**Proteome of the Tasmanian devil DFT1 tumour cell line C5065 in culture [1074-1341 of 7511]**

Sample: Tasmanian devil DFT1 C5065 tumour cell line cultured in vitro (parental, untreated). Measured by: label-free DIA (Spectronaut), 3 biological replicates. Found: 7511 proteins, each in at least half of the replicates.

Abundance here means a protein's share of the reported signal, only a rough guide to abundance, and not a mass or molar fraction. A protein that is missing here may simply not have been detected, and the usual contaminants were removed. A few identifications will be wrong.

Symbol	Accession	Protein name	Amount (%)
SPTLC1	G3VF17	Aminotransferase class I/classII domain-containing protein	0.012
TRA2B	A0A7N4PXK7	RRM domain-containing protein	0.012
DDX42	G3WI59	RNA helicase	0.012
DOCK7	A0A7N4PV85	Dedicator of cytokinesis 7	0.012
CAPZA2	G3WVH3	F-actin-capping protein subunit alpha	0.012
WARS1	G3WLE5	Tryptophan--tRNA ligase, cytoplasmic	0.012
HTRA2	A0A7N4V000	HtrA serine peptidase 2	0.012
BAX	A0A7N4PU30	Bcl-2 Bcl-2 homology region 1-3 domain-containing protein	0.012
MSH3	G3WTW1	MutS homolog 3	0.012
ACSS2	A0A7N4P524	propionate--CoA ligase	0.012
STRAP	G3WK02	Serine/threonine kinase receptor associated protein	0.012
SRSF5	G3VJA0	Serine and arginine rich splicing factor 5	0.012
TIMM50	A0A7N4V520	Mitochondrial import inner membrane translocase subunit TIM50	0.012
GALNT2	G3WVA5	Polypeptide N-acetylgalactosaminyltransferase	0.012
TRAP1	G3WNX9	TNF receptor associated protein 1	0.012
POLR2E	A0A7N4PAI4	DNA-directed RNA polymerase II subunit E	0.012
DPP7	G3WBF6	Dipeptidyl peptidase 7	0.012
PRKAR1A	G3W1N0	Protein kinase cAMP-dependent type I regulatory subunit alpha	0.012
POMK	G3X2V1	Protein O-mannose kinase	0.012
LOC100919047	A0A7N4NZ53	Ceramide synthase 4	0.012
SLIRP	A0A7N4PNG8	SRA stem-loop interacting RNA binding protein	0.012
RAB21	A0A7N4PGV1	Ras-related protein Rab-21	0.012
RDH11	A0A7N4NTK9	Retinol dehydrogenase 11	0.012
NID1	A0A7N4NK24	Nidogen 1	0.012
PRMT5	G3WII7	Protein arginine N-methyltransferase 5	0.012
NUP155	G3WZE9	Nucleoporin 155	0.012
DCTN3	A0A7N4NGD4	Dynactin subunit 3	0.012
VAPB	G3WU80	VAMP associated protein B and C	0.012
COPS4	G3W0X5	COP9 signalosome complex subunit 4	0.012
THRAP3	A0A7N4NIB8	Thyroid hormone receptor associated protein 3	0.012
NOP58	G3WD26	NOP58 ribonucleoprotein	0.012
G3VJB0	G3VJB0	Sushi domain-containing protein	0.012
PFDN6	A0A7N4P5I5	Prefoldin subunit 6	0.012
MTA2	A0A7N4NN26	Metastasis associated 1 family member 2	0.012
LOC100919640	A0A7N4P673	MRG domain-containing protein	0.012
PDK3	G3WQT5	Protein-serine/threonine kinase	0.012
YWHAH	A0A7N4P493	Tyrosine 3-monooxygenase/tryptophan 5-monooxygenase activation protein eta	0.012
TWF1	G3WN33	Twinfilin actin binding protein 1	0.012
ENO2	A0A7N4V3Q1	phosphopyruvate hydratase	0.012
GNAQ	G3W7B2	G protein subunit alpha q	0.012
ABCD3	G3VYF3	ATP binding cassette subfamily D member 3	0.012
DNM3	A0A7N4P6W3	dynamin GTPase	0.012
SLC3A2	G3VYR2	Solute carrier family 3 member 2	0.012
RNPS1	A0A7N4PM12	RNA-binding protein with serine-rich domain 1	0.012
LOC100928142	A0A7N4Q024	LUC7 like 2, pre-mRNA splicing factor	0.012
MAPK1	A0A7N4P2U5	mitogen-activated protein kinase	0.012
PYGB	G3WZB9	Alpha-1,4 glucan phosphorylase	0.012
PRPF6	G3WWK0	Pre-mRNA-processing factor 6	0.012
SEC23A	G3VJ42	Protein transport protein SEC23	0.012
CDC5L	G3WZE7	Cell division cycle 5 like	0.012
PSMB4	A0A7N4V2Y2	Proteasome subunit beta	0.012
SH3GLB1	A0A7N4NKG4	Endophilin-B1	0.012
COPG1	A0A7N4NKS6	Coatomer subunit gamma	0.012
PEX11B	G3X2U3	Peroxisomal biogenesis factor 11 beta	0.012
LOC100923659	A0A7N4NPR9	Transmembrane protein 14C	0.012
TMED2	A0A7N4NMU6	Transmembrane p24 trafficking protein 2	0.012
NDUFS3	A0A7N4P8B6	NADH dehydrogenase [ubiquinone] iron-sulfur protein 3, mitochondrial	0.012
PPM1G	G3WKM5	Protein phosphatase, Mg2+/Mn2+ dependent 1G	0.012
LBR	A0A7N4V0Y1	Delta(14)-sterol reductase LBR	0.012
PSMD4	A0A7N4P2Y2	26S proteasome non-ATPase regulatory subunit 4	0.012
DDX6	A0A7N4NJ88	RNA helicase	0.012
GART	G3W376	Trifunctional purine biosynthetic protein adenosine-3	0.012
LOC100925572	G3VGK8	Lysine--tRNA ligase	0.012
CAB39L	A0A7N4P5F8	Calcium binding protein 39 like	0.012
QARS1	G3WQP0	glutamine--tRNA ligase	0.012
MLEC	A0A7N4PUA8	Malectin	0.012
SH3BGRL3	A0A7N4PE11	SH3 domain binding glutamate rich protein like 3	0.012
RPL37A	A0A7N4PPU2	Ribosomal protein L37a	0.012
NUP93	G3WEE9	Nuclear pore complex protein Nup93	0.012
ATP6AP2	G3VTN1	Renin receptor	0.012
SCRN1	A0A7N4V0C9	Secernin 1	0.012
GTPBP4	G3WPF5	Nucleolar GTP-binding protein 1	0.011
PSMB7	G3WU12	Proteasome subunit beta	0.011
SEC22B	A0A7N4P8E0	Vesicle-trafficking protein SEC22b	0.011
DYNLRB2	A0A7N4P281	Dynein light chain roadblock-type 2	0.011
FAM98C	A0A7N4NWC0	Family with sequence similarity 98 member C	0.011
MYDGF	A0A7N4PA95	Myeloid derived growth factor	0.011
HCFC1	G3VVZ4	Fibronectin type-III domain-containing protein	0.011
LIN7C	A0A7N4P1M7	Protein lin-7 homolog	0.011
COPG2	G3W0Y6	Coatomer subunit gamma	0.011
ACOT8	A0A7N4PA84	Acyl-CoA thioesterase 8	0.011
ETF1	A0A7N4PT35	Eukaryotic peptide chain release factor subunit 1	0.011
TPP1	G3W6M3	Tripeptidyl-peptidase 1	0.011
CHCHD3	A0A7N4NPG6	Coiled-coil-helix-coiled-coil-helix domain containing 3	0.011
DDAH2	G3VW52	dimethylargininase	0.011
ATG13	A0A7N4NZW4	Autophagy-related protein 13	0.011
GAR1	A0A7N4Q018	H/ACA ribonucleoprotein complex subunit	0.011
MSRA	A0A7N4PF50	peptide-methionine (S)-S-oxide reductase	0.011
DBNL	G3VL11	Drebrin like	0.011
UFM1	A0A7N4UY51	Ubiquitin-fold modifier 1	0.011
HECTD4	G3W298	HECT domain E3 ubiquitin protein ligase 4	0.011
LOC100932208	G3WJJ2	Uncharacterized protein	0.011
SAP18	A0A7N4P9U4	Histone deacetylase complex subunit SAP18	0.011
PPIH	G3WLS4	Peptidyl-prolyl cis-trans isomerase	0.011
CSDE1	G3W7N2	Cold shock domain containing E1	0.011
MCM4	G3WYJ3	DNA replication licensing factor MCM4	0.011
A0A7N4PPI5	A0A7N4PPI5	RALY RNA binding protein like	0.011
PTPDC1	A0A7N4PLU6	Protein tyrosine phosphatase domain containing 1	0.011
ERGIC1	A0A7N4PHN7	Endoplasmic reticulum-Golgi intermediate compartment protein	0.011
CRIP1	A0A7N4NP33	LIM zinc-binding domain-containing protein	0.011
RCC1	G3W0W5	Regulator of chromosome condensation 1	0.011
CPVL	A0A7N4P0L2	Carboxypeptidase vitellogenic like	0.011
A0A7N4V1U1	A0A7N4V1U1	Apolipoprotein D	0.011
CELF2	A0A7N4NQ10	CUGBP Elav-like family member 2	0.011
A0A7N4PBR4	A0A7N4PBR4	RRM domain-containing protein	0.011
EEF1E1	A0A7N4PHD8	Eukaryotic translation elongation factor 1 epsilon 1	0.011
PQBP1	G3VFG7	WW domain-containing protein	0.011
GNA11	G3VV35	G protein subunit alpha 11	0.011
PPP2R5D	G3WEB3	Serine/threonine-protein phosphatase 2A 56 kDa regulatory subunit	0.011
RAB5A	A0A7N4PZE4	RAB5A, member RAS oncogene family	0.011
PDCD5	G3VX15	Programmed cell death 5	0.011
EIF5B	G3W8R4	Eukaryotic translation initiation factor 5B	0.011
ATAD3A	G3W5A7	ATPase family AAA domain containing 3A	0.011
IARS2	G3VQJ8	isoleucine--tRNA ligase	0.011
SUCLG1	G3VR96	Succinate--CoA ligase	0.011
SYPL1	G3WHP8	Synaptophysin like 1	0.011
LAMTOR3	A0A7N4PTM4	Ragulator complex protein LAMTOR3	0.011
TRA2A	G3VTS6	Transformer 2 alpha homolog	0.011
MTHFD1L	G3W9I4	formate--tetrahydrofolate ligase	0.011
PFDN1	A0A7N4NMZ0	Prefoldin subunit 1	0.011
PPP4C	A0A7N4PUN6	Serine/threonine-protein phosphatase	0.011
PPP2R5C	A0A7N4P244	Serine/threonine-protein phosphatase 2A 56 kDa regulatory subunit	0.011
LOC100922817	G3VAL5	Solute carrier family 25 member 1	0.011
LAMB1	G3VPS4	Laminin subunit beta 1	0.011
PLP1	G3WI48	Proteolipid protein 1	0.011
RAVER1	G3W1Z9	Ribonucleoprotein, PTB binding 1	0.011
A0A7N4P0T5	A0A7N4P0T5	Lysophospholipid acyltransferase 7	0.011
UQCRB	G3VRF0	Cytochrome b-c1 complex subunit 7	0.011
LOC100922757	A0A7N4NP65	Centromere protein U	0.011
ENAH	A0A7N4PIG8	ENAH actin regulator	0.011
PPP1R12A	A0A7N4PMT9	Protein phosphatase 1 regulatory subunit	0.011
LOC100935244	G3VMK6	Golgi apparatus membrane protein TVP23 homolog	0.011
OPA1	A0A7N4NVB0	Dynamin-like 120 kDa protein, mitochondrial	0.011
B4GAT1	A0A7N4V6Z8	Beta-1,4-glucuronyltransferase 1	0.011
FLII	A0A7N4PIP4	FLII actin remodeling protein	0.011
RPS4X	G3VVD0	40S ribosomal protein S4	0.011
LSM8	A0A7N4V2V1	U6 snRNA-associated Sm-like protein LSm8	0.011
SMC1A	G3VXR0	Structural maintenance of chromosomes protein	0.011
ADO	A0A7N4NKY1	2-aminoethanethiol dioxygenase	0.011
CDV3	A0A7N4UX26	CDV3 homolog	0.011
TMEM33	G3WPE8	Transmembrane protein 33	0.011
LOC116423781	A0A7N4PTU6	C2H2 AKAP95-type domain-containing protein	0.011
PCYOX1	A0A7N4P0D0	Prenylcysteine oxidase 1	0.011
LOC100930244	A0A7N4V4D5	Carboxymuconolactone decarboxylase-like domain-containing protein	0.011
KLHDC3	G3WES4	Kelch domain containing 3	0.011
ILK	G3W679	Integrin-linked protein kinase	0.011
TXNDC17	A0A7N4NT36	Thioredoxin domain-containing protein 17	0.011
PSMD9	A0A7N4PDH5	26S proteasome non-ATPase regulatory subunit 9	0.011
NAA25	G3W5Z1	N-alpha-acetyltransferase 25, NatB auxiliary subunit	0.011
RMDN1	G3VUI1	Regulator of microtubule dynamics 1	0.011
TXNRD1	G3W0Q3	thioredoxin-disulfide reductase	0.011
NPC1	A0A7N4UZ61	NPC intracellular cholesterol transporter 1	0.011
HNRNPUL2	A0A7N4NJL3	Heterogeneous nuclear ribonucleoprotein U like 2	0.011
FKBP9	A0A7N4PKB9	peptidylprolyl isomerase	0.011
MAP2K4	A0A7N4PLS5	Mitogen-activated protein kinase kinase 4	0.011
ANP32B	A0A7N4PET0	Acidic leucine-rich nuclear phosphoprotein 32 family member	0.011
LRRC47	G3VZ91	Leucine rich repeat containing 47	0.011
LOC100915670	G3WL58	Transferrin-like domain-containing protein	0.011
A0A7N4P7F2	A0A7N4P7F2	UBC core domain-containing protein	0.011
CSTF2	G3VLX2	Cleavage stimulation factor subunit 2	0.011
NASP	G3W1L9	Nuclear autoantigenic sperm protein	0.011
SF3A1	A0A7N4Q132	Splicing factor 3a subunit 1	0.011
AP2B1	A0A7N4PSJ9	AP complex subunit beta	0.01
MANF	A0A7N4Q138	Mesencephalic astrocyte derived neurotrophic factor	0.01
USP7	G3WFH6	Ubiquitin carboxyl-terminal hydrolase 7	0.01
GSPT1	G3VUE2	Tr-type G domain-containing protein	0.01
UPP1	A0A7N4NP16	Uridine phosphorylase	0.01
SEPHS1	G3WRE8	selenide, water dikinase	0.01
HMGN3	G3WCY8	High mobility group nucleosomal binding domain 3	0.01
LOC100919989	A0A7N4V7F1	Cytochrome c oxidase subunit 5B, mitochondrial	0.01
ALDH1L2	G3W3G4	10-formyltetrahydrofolate dehydrogenase	0.01
SH3GL1	G3VCP8	SH3 domain containing GRB2 like 1, endophilin A2	0.01
PGM2	G3VSW5	Phosphoglucomutase 2	0.01
AK1	G3X212	Adenylate kinase 1	0.01
DPH5	A0A7N4P3R9	diphthine methyl ester synthase	0.01
TMOD3	A0A7N4UY26	Tropomodulin 3	0.01
NIBAN2	A0A7N4PQ12	Niban apoptosis regulator 2	0.01
SEC11A	G3WU22	Signal peptidase complex catalytic subunit SEC11	0.01
SEC23IP	G3WA58	SEC23 interacting protein	0.01
APOOL	A0A7N4PZC0	MICOS complex subunit	0.01
NIT2	G3VZA4	Nitrilase family member 2	0.01
RAP2A	A0A7N4PM90	Ras-related protein Rap-2	0.01
TINAGL1	A0A7N4NZ86	Peptidase C1A papain C-terminal domain-containing protein	0.01
NTPCR	A0A7N4Q199	Nucleoside-triphosphatase, cancer-related	0.01
GSR	A0A7N4PPS9	glutathione-disulfide reductase	0.01
NUMA1	A0A7N4V0A7	Nuclear mitotic apparatus protein 1	0.01
PYCR3	A0A7N4V1Q9	Pyrroline-5-carboxylate reductase	0.01
STX6	G3W343	Syntaxin 6	0.01
LOC100913560	G3VL41	Polyadenylate-binding protein	0.01
XRCC6	G3WB04	X-ray repair cross complementing 6	0.01
HPF1	G3WD90	Histone PARylation factor 1	0.01
DDX43	G3VFX2	RNA helicase	0.01
PSPH	G3W5X4	phosphoserine phosphatase	0.01
LOC100915119	G3WWW3	Charged multivesicular body protein 1B	0.01
GAPVD1	G3W6Z5	GTPase activating protein and VPS9 domains 1	0.01
AP1M1	G3W0P3	AP-1 complex subunit mu-1	0.01
LOC100921220	G3W8L9	Myosin heavy chain 1	0.01
DHCR7	A0A7N4NYH3	7-dehydrocholesterol reductase	0.01
EIF3M	G3WZE6	Eukaryotic translation initiation factor 3 subunit M	0.01
PCMT1	A0A7N4PA06	Protein-L-isoaspartate O-methyltransferase	0.01
NUDT16	G3VTX0	Nudix hydrolase domain-containing protein	0.01
UGGT1	G3WL95	UDP-glucose glycoprotein glucosyltransferase 1	0.01
CAMK1D	A0A7N4PL52	Calcium/calmodulin dependent protein kinase ID	0.01
XPNPEP3	A0A7N4NHP4	X-prolyl aminopeptidase 3	0.01
IREB2	A0A7N4P7B6	Iron responsive element binding protein 2	0.01
PSAP	A0A7N4NJX3	Prosaposin	0.01
CNOT1	G3WFQ5	CCR4-NOT transcription complex subunit 1	0.01
PRPS2	A0A7N4PN38	ribose-phosphate diphosphokinase	0.01
PELP1	G3VCE0	Modulator of non-genomic activity of estrogen receptor	0.01
KLC4	A0A7N4PXP8	Kinesin light chain	0.01
MRPS9	A0A7N4NR96	Mitochondrial ribosomal protein S9	0.01
ALDH3A2	G3VXD5	Aldehyde dehydrogenase	0.01
DRG1	A0A7N4P4H6	Developmentally regulated GTP binding protein 1	0.01
ECI2	A0A7N4PYD5	Enoyl-CoA delta isomerase 2	0.01
VBP1	G3VJ43	Prefoldin subunit 3	0.0099
THOC1	G3WPU7	Death domain-containing protein	0.0099
GPAA1	G3VTB9	Glycosylphosphatidylinositol anchor attachment 1	0.0099
MFSD3	G3W9C2	Major facilitator superfamily domain containing 3	0.0099
GARS1	A0A7N4PTH0	Glycine--tRNA ligase	0.0099
NUP50	G3VVN9	Nucleoporin 50	0.0099
SRPRB	A0A7N4PWZ6	Signal recognition particle receptor subunit beta	0.0099
TMED9	G3WQS5	GOLD domain-containing protein	0.0098
A0A7N4NKZ3	A0A7N4NKZ3	Microtubule associated protein 4	0.0098
CAD	A0A7N4P6H6	CAD protein	0.0098
CPSF6	G3VWT0	Cleavage and polyadenylation specificity factor subunit 6	0.0098
SART1	G3WD71	Spliceosome associated factor 1, recruiter of U4/U6.U5 tri-snRNP	0.0098
ACYP2	A0A7N4P1C3	Acylphosphatase	0.0097
GMPR	A0A7N4UXS4	GMP reductase	0.0097
CHORDC1	G3W7R8	Cysteine and histidine-rich domain-containing protein 1	0.0097
A0A7N4P9E8	A0A7N4P9E8	NTF2 domain-containing protein	0.0097
LOC100914943	A0A7N4P5L2	NTF2-related export protein	0.0097
EHD3	A0A7N4NND4	EH domain containing 3	0.0097
EEA1	A0A7N4PHM6	Early endosome antigen 1	0.0097
LOC100934242	A0A7N4PE32	Ribosomal L1 domain containing 1	0.0097
TPD52L2	G3WYD3	TPD52 like 2	0.0097
MAP4	A0A7N4V4N7	Microtubule-associated protein	0.0097
RNF185	A0A7N4NYZ1	E3 ubiquitin-protein ligase RNF	0.0096
TSTD3	G3WIF1	Sulfurtransferase	0.0096
SRRT	A0A7N4PG67	Arsenite-resistance protein 2	0.0096
UBA6	G3W225	Ubiquitin like modifier activating enzyme 6	0.0096
HSDL2	A0A7N4PMB3	Hydroxysteroid dehydrogenase like 2	0.0096
NAA15	A0A7N4PH59	N-alpha-acetyltransferase 15, NatA auxiliary subunit	0.0096
P3H1	G3WPJ9	procollagen-proline 3-dioxygenase	0.0096
EIF3H	G3WQD6	Eukaryotic translation initiation factor 3 subunit H	0.0096
TRIM25	G3VH05	Tripartite motif containing 25	0.0096
GMPR2	G3VMX0	GMP reductase	0.0096
DNM2	G3VWD6	dynamin GTPase	0.0096
FAM98A	A0A7N4NK21	Family with sequence similarity 98 member A	0.0096
SSBP1	G3VF75	Single-stranded DNA-binding protein, mitochondrial	0.0096
SNRNP40	A0A7N4PM97	Small nuclear ribonucleoprotein U5 subunit 40	0.0096
GRB2	A0A7N4P9K3	Growth factor receptor bound protein 2	0.0096
IPO4	A0A7N4P330	Importin 4	0.0095
THOC3	A0A7N4NN92	THO complex 3	0.0095
VPS45	G3VWS6	Vacuolar protein sorting 45 homolog	0.0095
PURA	A0A7N4PJZ0	Purine rich element binding protein A	0.0095
SEC24C	A0A7N4NV78	SEC24 homolog C, COPII coat complex component	0.0095
DAG1	G3WWR6	Dystroglycan 1	0.0095
SDCCAG8	A0A7N4NSP5	Serologically defined colon cancer antigen 8	0.0095
ADHFE1	G3WDY7	Hydroxyacid-oxoacid transhydrogenase, mitochondrial	0.0095
BUD31	A0A7N4NWB1	Protein BUD31 homolog	0.0095
TMEM109	A0A7N4PJU9	Transmembrane protein 109	0.0095
MRPS34	A0A7N4P060	Mitochondrial ribosomal protein S34	0.0095
ARHGAP1	A0A7N4P562	Rho GTPase activating protein 1	0.0095
SUN2	G3WSZ0	Sad1 and UNC84 domain containing 2	0.0094
FMNL1	G3WCX9	Formin like 1	0.0094
MBNL1	G3X1Y1	Muscleblind like splicing regulator 1	0.0094
UBXN1	G3VR25	UBX domain protein 1	0.0094
EML1	A0A7N4PSH4	EMAP like 1	0.0094